Protein content of human A549 lung adenocarcinoma cells, untreated and metformin-treated samples combined [1-252 of 1009]

A549 is a human non-small-cell lung adenocarcinoma cell line that carries an LKB1 mutation and is widely used to study cisplatin response. Cells were grown with heavy or light lysine and either left untreated or treated with metformin, an antidiabetic drug that inhibits mitochondrial complex I and affects AMPK and mTOR signalling. The two labelled populations were mixed and measured together, so the list reflects both conditions combined.

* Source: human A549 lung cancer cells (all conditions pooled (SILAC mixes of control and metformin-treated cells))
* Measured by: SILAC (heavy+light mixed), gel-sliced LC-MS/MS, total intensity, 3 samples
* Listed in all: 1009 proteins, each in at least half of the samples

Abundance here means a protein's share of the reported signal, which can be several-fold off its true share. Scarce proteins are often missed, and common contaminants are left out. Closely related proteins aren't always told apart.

Gene	Accession	Protein name	Abundance (%)
ALDH1A1	P00352	Aldehyde dehydrogenase 1A1	8.4
AKR1B10	O60218	Aldo-keto reductase family 1 member B10	3.7
KRT8	P05787	Keratin, type II cytoskeletal 8	3.7
ACTG1	P63261	Actin, cytoplasmic 2	3.7
FLNA	P21333	Filamin-A	3.5
PKM	P14618	Pyruvate kinase PKM	3
GAPDH	P04406	Glyceraldehyde-3-phosphate dehydrogenase	2.6
HSP90AA1	P07900	Heat shock protein HSP 90-alpha	2.1
TKT	P29401	Transketolase	2.1
ENO1	P06733	Alpha-enolase	1.9
ACTN4	O43707	Alpha-actinin-4	1.8
ANXA1	P04083	Annexin A1	1.8
G6PD	P11413	Glucose-6-phosphate 1-dehydrogenase	1.7
TUBA1B	P68363	Tubulin alpha-1B chain	1.6
ANXA2/ANXA2P2	P07355	Annexin A2	1.5
PRDX1	Q06830	Peroxiredoxin-1	1.5
AKR1B1	P15121	Aldo-keto reductase family 1 member B1	1.4
HSPA8	P11142	Heat shock cognate 71 kDa protein	1.3
MYH9	P35579	Myosin-9	1.3
LDHB	P07195	L-lactate dehydrogenase B chain	1.2
ALDH3A1	P30838	Aldehyde dehydrogenase, dimeric NADP-preferring	1.2
NQO1	P15559	NAD(P)H dehydrogenase [quinone] 1	1.2
KRT18	P05783	Keratin, type I cytoskeletal 18	1.1
ACTC1/ACTA1/ACTA2/…	P68032	Actin, alpha cardiac muscle 1	1.1
KRT7	P08729	Keratin, type II cytoskeletal 7	0.97
HSPD1	P10809	60 kDa heat shock protein, mitochondrial	0.97
TUBB4B	P68371	Tubulin beta-4B chain	0.93
P4HB	P07237	Protein disulfide-isomerase	0.93
AKR1C3/AKR1C4	P42330	Aldo-keto reductase family 1 member C3	0.9
UGDH	O60701	UDP-glucose 6-dehydrogenase	0.84
LDHA	P00338	L-lactate dehydrogenase A chain	0.84
EEF1A1/EEF1A1P5	P68104	Elongation factor 1-alpha 1	0.82
YWHAE	P62258	14-3-3 protein epsilon	0.77
PGK1	P00558	Phosphoglycerate kinase 1	0.72
GPI	P06744	Glucose-6-phosphate isomerase	0.69
TPI1	P60174	Triosephosphate isomerase	0.67
PLEC	Q15149	Plectin	0.66
UCHL1	P09936	Ubiquitin carboxyl-terminal hydrolase isozyme L1	0.65
NAMPT	P43490	Nicotinamide phosphoribosyltransferase	0.65
HSP90AB1/HSP90AB3P	P08238	Heat shock protein HSP 90-beta	0.63
FLNB	O75369	Filamin-B	0.63
TALDO1	P37837	Transaldolase	0.62
ALDOA	P04075	Fructose-bisphosphate aldolase A	0.62
NME2/NME2P1	P22392	Nucleoside diphosphate kinase B	0.58
PGD	P52209	6-phosphogluconate dehydrogenase, decarboxylating	0.56
YWHAZ	P63104	14-3-3 protein zeta/delta	0.54
AKR1C2	P52895	Aldo-keto reductase family 1 member C2	0.47
AKR1A1	P14550	Aldo-keto reductase family 1 member A1	0.47
VCP	P55072	Transitional endoplasmic reticulum ATPase	0.42
CFL1	P23528	Cofilin-1	0.41
TUBB	P07437	Tubulin beta chain	0.4
TGM2	P21980	Protein-glutamine gamma-glutamyltransferase 2	0.39
ATP5F1B	P06576	ATP synthase F(1) complex subunit beta, mitochondrial	0.38
PSMD11	O00231	26S proteasome non-ATPase regulatory subunit 11	0.38
MSN	P26038	Moesin	0.36
HSPA5	P11021	Endoplasmic reticulum chaperone BiP	0.35
EEF2	P13639	Elongation factor 2	0.35
NCL	P19338	Nucleolin	0.35
SLC3A2	P08195	Amino acid transporter heavy chain SLC3A2	0.34
HSP90B1	P14625	Endoplasmin	0.31
PPIA	P62937	Peptidyl-prolyl cis-trans isomerase A	0.31
AKR1C1	Q04828	Aldo-keto reductase family 1 member C1	0.29
STIP1	P31948	Stress-induced-phosphoprotein 1	0.28
CANX	P27824	Calnexin	0.27
ACLY	P53396	ATP-citrate synthase	0.27
TAGLN2	P37802	Transgelin-2	0.26
MDH2	P40926	Malate dehydrogenase, mitochondrial	0.24
PRKDC	P78527	DNA-dependent protein kinase catalytic subunit	0.24
TLN1	Q9Y490	Talin-1	0.23
ACTN1	P12814	Alpha-actinin-1	0.21
EPHX1	P07099	Epoxide hydrolase 1	0.21
HSPA9	P38646	Stress-70 protein, mitochondrial	0.19
RPL4	P36578	Large ribosomal subunit protein uL4	0.18
HNRNPK	P61978	Heterogeneous nuclear ribonucleoprotein K	0.18
PABPC1	P11940	Polyadenylate-binding protein 1	0.18
PDIA3	P30101	Protein disulfide-isomerase A3	0.18
AHNAK	Q09666	Neuroblast differentiation-associated protein AHNAK	0.18
VCL	P18206	Vinculin	0.17
EEF1G	P26641	Elongation factor 1-gamma	0.17
H1-2/H1-3	P16403	Histone H1.2	0.17
LRPPRC	P42704	Leucine-rich PPR motif-containing protein, mitochondrial	0.16
RAN	P62826	GTP-binding nuclear protein Ran	0.16
ALDH2	P05091	Aldehyde dehydrogenase, mitochondrial	0.16
TXNRD1	Q16881	Thioredoxin reductase 1, cytoplasmic	0.16
XRCC6	P12956	X-ray repair cross-complementing protein 6	0.15
RPL23A	P62750	Large ribosomal subunit protein uL23	0.15
EIF4A1	P60842	Eukaryotic initiation factor 4A-I	0.15
UBC/UBB/RPS27A	P0CG48	Polyubiquitin-C	0.15
ATP5F1A	P25705	ATP synthase F(1) complex subunit alpha, mitochondrial	0.15
BASP1	P80723	Brain acid soluble protein 1	0.15
XRCC5	P13010	X-ray repair cross-complementing protein 5	0.15
AHCY	P23526	Adenosylhomocysteinase	0.14
NPM1	P06748	Nucleophosmin	0.14
ACADVL	P49748	Very long-chain specific acyl-CoA dehydrogenase, mitochondrial	0.14
HNRNPA1/HNRNPA1L2	P09651	Heterogeneous nuclear ribonucleoprotein A1	0.14
BRCA2	P51587	Breast cancer type 2 susceptibility protein	0.14
PTGR1	Q14914	Prostaglandin reductase 1	0.14
VDAC1	P21796	Non-selective voltage-gated ion channel VDAC1	0.14
PPIB	P23284	Peptidyl-prolyl cis-trans isomerase B	0.13
RPS4X/RPS4Y1/RPS4Y2	P62701	Small ribosomal subunit protein eS4, X isoform	0.13
RPS3	P23396	Small ribosomal subunit protein uS3	0.13
EZR	P15311	Ezrin	0.13
IDH1	O75874	Isocitrate dehydrogenase [NADP] cytoplasmic	0.13
IQGAP1	P46940	Ras GTPase-activating-like protein IQGAP1	0.13
UBA1	P22314	Ubiquitin-like modifier-activating enzyme 1	0.12
SLC25A5	P05141	ADP/ATP translocase 2	0.12
HSPA1A/HSPA1B	P0DMV8	Heat shock 70 kDa protein 1A	0.12
VDAC2	P45880	Non-selective voltage-gated ion channel VDAC2	0.12
RPL7A	P62424	Large ribosomal subunit protein eL8	0.12
RPLP0/RPLP0P6	P05388	Large ribosomal subunit protein uL10	0.11
YWHAB	P31946	14-3-3 protein beta/alpha	0.11
CCT8	P50990	T-complex protein 1 subunit theta	0.11
CLTC	Q00610	Clathrin heavy chain 1	0.1
PA2G4	Q9UQ80	Proliferation-associated protein 2G4	0.1
CALR	P27797	Calreticulin	0.1
TPM3	P06753	Tropomyosin alpha-3 chain	0.1
GOT2	P00505	Aspartate aminotransferase, mitochondrial	0.1
DYNC1H1	Q14204	Cytoplasmic dynein 1 heavy chain 1	0.1
MVP	Q14764	Major vault protein	0.099
MAP4	P27816	Microtubule-associated protein 4	0.099
RPS2	P15880	Small ribosomal subunit protein uS5	0.097
HNRNPD	Q14103	Heterogeneous nuclear ribonucleoprotein D0	0.097
PLS3	P13797	Plastin-3	0.093
SUMO2/SUMO3/SUMO4	P61956	Small ubiquitin-related modifier 2	0.092
EPRS1	P07814	Bifunctional glutamate/proline--tRNA ligase	0.091
GSTP1	P09211	Glutathione S-transferase P	0.091
ARHGDIA	P52565	Rho GDP-dissociation inhibitor 1	0.09
RPL35	P42766	Large ribosomal subunit protein uL29	0.09
SARNP	P82979	SAP domain-containing ribonucleoprotein	0.089
PDIA4	P13667	Protein disulfide-isomerase A4	0.089
RPL13A	P40429	Large ribosomal subunit protein uL13	0.089
ASPH	Q12797	Aspartyl/asparaginyl beta-hydroxylase	0.088
EIF3D	O15371	Eukaryotic translation initiation factor 3 subunit D	0.085
RPL29	P47914	Large ribosomal subunit protein eL29	0.084
ATP5PO	P48047	ATP synthase peripheral stalk subunit OSCP, mitochondrial	0.082
YWHAQ	P27348	14-3-3 protein theta	0.082
ATIC	P31939	Bifunctional purine biosynthesis protein ATIC	0.082
GDI2	P50395	Rab GDP dissociation inhibitor beta	0.079
HNRNPU	Q00839	Heterogeneous nuclear ribonucleoprotein U	0.077
PHB2	Q99623	Prohibitin-2	0.075
PTBP1	P26599	Polypyrimidine tract-binding protein 1	0.075
KPNB1	Q14974	Importin subunit beta-1	0.075
CTSD	P07339	Cathepsin D	0.075
HMGB1	P09429	High mobility group protein B1	0.074
AARS1	P49588	Alanine--tRNA ligase, cytoplasmic	0.074
KTN1	Q86UP2	Kinectin	0.074
ANXA4	P09525	Annexin A4	0.073
ETFA	P13804	Electron transfer flavoprotein subunit alpha, mitochondrial	0.073
GANAB	Q14697	Neutral alpha-glucosidase AB	0.072
WARS1	P23381	Tryptophan--tRNA ligase, cytoplasmic	0.072
RPL11	P62913	Large ribosomal subunit protein uL5	0.07
ITGB1	P05556	Integrin beta-1	0.069
EIF5A/EIF5AL1	P63241	Eukaryotic translation initiation factor 5A-1	0.068
RPL14	P50914	Large ribosomal subunit protein eL14	0.068
PRDX5	P30044	Peroxiredoxin-5, mitochondrial	0.068
EEF1D	P29692	Elongation factor 1-delta	0.067
TPM4	P67936	Tropomyosin alpha-4 chain	0.067
ALDH7A1	P49419	Alpha-aminoadipic semialdehyde dehydrogenase	0.067
CS	O75390	Citrate synthase, mitochondrial	0.066
SET/SETSIP	Q01105	Protein SET	0.066
LARS1	Q9P2J5	Leucine--tRNA ligase, cytoplasmic	0.066
PDIA6	Q15084	Protein disulfide-isomerase A6	0.064
HADHB	P55084	Trifunctional enzyme subunit beta, mitochondrial	0.064
RPL28	P46779	Large ribosomal subunit protein eL28	0.062
PRDX6	P30041	Peroxiredoxin-6	0.062
PARP1	P09874	Poly [ADP-ribose] polymerase 1	0.061
PDCD6IP	Q8WUM4	Programmed cell death 6-interacting protein	0.061
HYOU1	Q9Y4L1	Hypoxia up-regulated protein 1	0.06
FASN	P49327	Fatty acid synthase	0.06
TUFM	P49411	Elongation factor Tu, mitochondrial	0.059
PEBP1	P30086	Phosphatidylethanolamine-binding protein 1	0.059
LASP1	Q14847	LIM and SH3 domain protein 1	0.058
SYNCRIP	O60506	Heterogeneous nuclear ribonucleoprotein Q	0.058
UGP2	Q16851	UTP--glucose-1-phosphate uridylyltransferase	0.058
NONO	Q15233	Non-POU domain-containing octamer-binding protein	0.058
PYGB	P11216	Glycogen phosphorylase, brain form	0.058
CCT5	P48643	T-complex protein 1 subunit epsilon	0.057
HSPB1	P04792	Heat shock protein beta-1	0.057
ECH1	Q13011	Delta(3,5)-Delta(2,4)-dienoyl-CoA isomerase, mitochondrial	0.057
PSMD2	Q13200	26S proteasome non-ATPase regulatory subunit 2	0.056
RPL7	P18124	Large ribosomal subunit protein uL30	0.056
SEPTIN9	Q9UHD8	Septin-9	0.056
RAB1B/RAB1C	Q9H0U4	Ras-related protein Rab-1B	0.056
SPTAN1	Q13813	Spectrin alpha chain, non-erythrocytic 1	0.056
RRBP1	Q9P2E9	Ribosome-binding protein 1	0.055
DDX39B	Q13838	Spliceosome RNA helicase DDX39B	0.055
CRYAB	P02511	Alpha-crystallin B chain	0.055
CD44	P16070	CD44 antigen	0.054
RPS9	P46781	Small ribosomal subunit protein uS4	0.054
PCBP1	Q15365	Poly(rC)-binding protein 1	0.054
YWHAG	P61981	14-3-3 protein gamma	0.054
PSMA7	O14818	Proteasome subunit alpha type-7	0.053
PRDX4	Q13162	Peroxiredoxin-4	0.053
LMNA	P02545	Prelamin-A/C	0.052
DSTN	P60981	Destrin	0.052
RUVBL1	Q9Y265	RuvB-like 1	0.051
RACK1	P63244	Small ribosomal subunit protein RACK1	0.051
RPL24	P83731	Large ribosomal subunit protein eL24	0.051
PSMA5	P28066	Proteasome subunit alpha type-5	0.05
SAE1	Q9UBE0	SUMO-activating enzyme subunit 1	0.05
GSR	P00390	Glutathione reductase, mitochondrial	0.05
PGAM1	P18669	Phosphoglycerate mutase 1	0.05
HADHA	P40939	Trifunctional enzyme subunit alpha, mitochondrial	0.05
HSPA4	P34932	Heat shock 70 kDa protein 4	0.05
LRRC59	Q96AG4	Leucine-rich repeat-containing protein 59	0.05
RPS25	P62851	Small ribosomal subunit protein eS25	0.05
RPL18A	Q02543	Large ribosomal subunit protein eL20	0.048
CSE1L	P55060	Exportin-2	0.048
PSMA1	P25786	Proteasome subunit alpha type-1	0.048
ARF3/ARF1	P61204	ADP-ribosylation factor 3	0.047
EIF3A	Q14152	Eukaryotic translation initiation factor 3 subunit A	0.047
SPTBN1	Q01082	Spectrin beta chain, non-erythrocytic 1	0.047
CAND1	Q86VP6	Cullin-associated NEDD8-dissociated protein 1	0.046
RPS11	P62280	Small ribosomal subunit protein uS17	0.046
GLUD1/GLUD2	P00367	Glutamate dehydrogenase 1, mitochondrial	0.046
PCBP2	Q15366	Poly(rC)-binding protein 2	0.046
FKBP3	Q00688	Peptidyl-prolyl cis-trans isomerase FKBP3	0.045
HNRNPAB	Q99729	Heterogeneous nuclear ribonucleoprotein A/B	0.045
MYO1C	O00159	Unconventional myosin-Ic	0.044
TMED10	P49755	Transmembrane emp24 domain-containing protein 10	0.044
CCT4	P50991	T-complex protein 1 subunit delta	0.043
PRKCSH	P14314	Glucosidase 2 subunit beta	0.043
AP2B1	P63010	AP-2 complex subunit beta	0.043
CTSB	P07858	Cathepsin B	0.043
HDGF	P51858	Hepatoma-derived growth factor	0.042
SSB	P05455	Lupus La protein	0.042
CCT7	Q99832	T-complex protein 1 subunit eta	0.042
SND1	Q7KZF4	Staphylococcal nuclease domain-containing protein 1	0.042
MTHFD1	P11586	C-1-tetrahydrofolate synthase, cytoplasmic	0.041
ALDH3A2	P51648	Aldehyde dehydrogenase family 3 member A2	0.041
MYOF	Q9NZM1	Myoferlin	0.041
RPSA	P08865	Small ribosomal subunit protein uS2	0.04
RPL3	P39023	Large ribosomal subunit protein uL3	0.04
TCP1	P17987	T-complex protein 1 subunit alpha	0.039
LTA4H	P09960	Leukotriene A-4 hydrolase	0.039
PMM2	O15305	Phosphomannomutase 2	0.039
GTF2I	P78347	General transcription factor II-I	0.039
RPS8	P62241	Small ribosomal subunit protein eS8	0.038
CCT2	P78371	T-complex protein 1 subunit beta	0.038
MYL6	P60660	Myosin light polypeptide 6	0.038
YBX1	P67809	Y-box-binding protein 1	0.038
UBE2V2/UBE2V1	Q15819	Ubiquitin-conjugating enzyme E2 variant 2	0.038
RAB11A/RAB11B	P62491	Ras-related protein Rab-11A	0.037
SFPQ	P23246	Splicing factor, proline- and glutamine-rich	0.037
HDLBP	Q00341	Vigilin	0.037
AIFM1	O95831	Apoptosis-inducing factor 1, mitochondrial	0.037
IARS1	P41252	Isoleucine--tRNA ligase, cytoplasmic	0.037
SOD1	P00441	Superoxide dismutase [Cu-Zn]	0.037
ELOB	Q15370	Elongin-B	0.037
UQCRC2	P22695	Cytochrome b-c1 complex subunit 2, mitochondrial	0.036
CALM1/CALM2/CALM3	P0DP23	Calmodulin-1	0.036
DPYSL2	Q16555	Dihydropyrimidinase-related protein 2	0.036

Detoxifying and NADPH-linked enzymes rank high, including ALDH1A1, AKR1B10, AKR1C3, NQO1, G6PD, TKT and PGD. Most of these are typical targets of the NRF2 antioxidant pathway, which is constitutively active in A549 because of its KEAP1 mutation. The simple-epithelial keratins KRT8, KRT18 and KRT7 are also near the top, as expected for a carcinoma line.